# Cinnamic acid

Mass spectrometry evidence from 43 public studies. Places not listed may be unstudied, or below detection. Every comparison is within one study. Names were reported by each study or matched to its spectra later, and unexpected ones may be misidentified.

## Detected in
- blood serum (Homo sapiens)  6 studies
- blood serum (Mus musculus)  5 studies
- blood plasma (Mus musculus)  4 studies
- blood plasma (Homo sapiens)  3 studies
- feces (Homo sapiens)  2 studies
- saliva (Homo sapiens)  2 studies
- feces (Mus musculus)  2 studies
- blood plasma (Rattus norvegicus)  2 studies
- bulb (Allium sativum)  1 study
- blood plasma (Capra hircus)  1 study
- milk (Capra hircus)  1 study
- fruit (Fragaria x ananassa)  1 study
- clear cell renal cell carcinoma (Homo sapiens)  1 study
- kidney (Homo sapiens)  1 study
- leaf (Lactuca sativa)  1 study
- blood serum (Macaca fascicularis)  1 study
- hepatic portal vein serum (Macaca fascicularis)  1 study
- bone marrow (Mus musculus)  1 study
- cecal contents (Mus musculus)  1 study
- cecal contents (Mus musculus with Bacteroides thetaiotaomicron with Collinsella aerofaciens with Eubacterium rectale with Parabacteroides distasonis with Edwardsiella tarda)  1 study
- cecal contents (Mus musculus with Bacteroides thetaiotaomicron with Collinsella aerofaciens with Eubacterium rectale with Parabacteroides distasonis with Edwardsiella tarda with Clostridium sporogenes)  1 study
- cecal contents (Mus musculus with Bacteroides thetaiotaomicron)  1 study
- cecal contents (Mus musculus with Clostridium sporogenes)  1 study
- feces (Mus musculus with Bacteroides thetaiotaomicron with Collinsella aerofaciens with Eubacterium rectale with Parabacteroides distasonis with Edwardsiella tarda)  1 study
- feces (Mus musculus with Bacteroides thetaiotaomicron with Collinsella aerofaciens with Eubacterium rectale with Parabacteroides distasonis with Edwardsiella tarda with Clostridium sporogenes)  1 study
- feces (Mus musculus with Bacteroides thetaiotaomicron)  1 study
- feces (Mus musculus with Clostridium sporogenes)  1 study
- feces (Mus musculus with Anaerostipes sp.)  1 study
- feces (Mus musculus with Citrobacter portucalensis)  1 study
- intestinal epithelial cells (Mus musculus)  1 study
- Fh1fl/fl cells (Mus musculus)  1 study
- Fh1-/- cells (Mus musculus)  1 study
- feces (Mus musculus with Limosilactobacillus reuteri)  1 study
- extensor digitorum longus muscle (Mus musculus)  1 study
- soleus muscle (Mus musculus)  1 study
- leaf (Ocimum basilicum)  1 study
- rumen fluid (Ovis aries)  1 study
- cultured cells (Penicillium sp.)  1 study
- fruit (Phoenix dactylifera)  1 study
- leaf (Solanum lycopersicum)  1 study
- fruit mesocarp (Solanum lycopersicum)  1 study
- root (Solanum lycopersicum)  1 study
- fruit (Solanum lycopersicum)  1 study
- cultured cells (Toxoplasma gondii)  1 study
- sewage sludge (microbial community)  1 study

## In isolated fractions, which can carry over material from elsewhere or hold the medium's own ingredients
- egg, polar extract (Apis mellifera)  1 study

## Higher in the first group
- human feces | colorectal cancer vs healthy controls | 3.3x (n=30)
- feces of female C57BL/6J mice bearing subcutaneous tumors | high-cellulose purified diet vs low-fiber purified diet, both with anti-PD-1 | 5x (n=6)
- feces of female C57BL/6J mice bearing subcutaneous tumors | high-cellulose purified diet with 1.9% inulin vs low-fiber purified diet, both with anti-PD-1 | 8x (n=6)
- feces of female C57BL/6J mice bearing subcutaneous tumors | high-cellulose purified diet with 8% inulin vs low-fiber purified diet, both with anti-PD-1 | 12x (n=6)
- fruit of apricot cultivar Chuanzhihong stored at 25 °C | 8 days vs 0 days of storage, water control | 7x (n=3)

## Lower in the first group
- intestinal epithelial cells from the proximal small intestine of adult Dars2 fl/fl mice | Dars2 knockout vs control, both Dars2 fl/fl mice given tamoxifen | 1.6x (n=8)